chloride intracellular channel 5 (CLIC5), Equus caballus

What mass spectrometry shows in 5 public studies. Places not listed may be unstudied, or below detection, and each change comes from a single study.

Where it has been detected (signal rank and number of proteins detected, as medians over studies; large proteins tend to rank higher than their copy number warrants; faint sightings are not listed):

synovial fluid: rank 280 of 670 (1 study)
right ventricle: rank 1200 of 4600 (1 study)
left ventricle: rank 1200 of 3600 (2 studies, 990 to 1400)
right atrium: rank 1300 of 3900 (2 studies, 1100 to 1600)
left atrium: rank 1600 of 3100 (3 studies, 1100 to 1700)

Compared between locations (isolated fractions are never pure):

superficial digital flexor tendon vs common digital extensor tendon, in Equus caballus: 2.3x lower (n=19)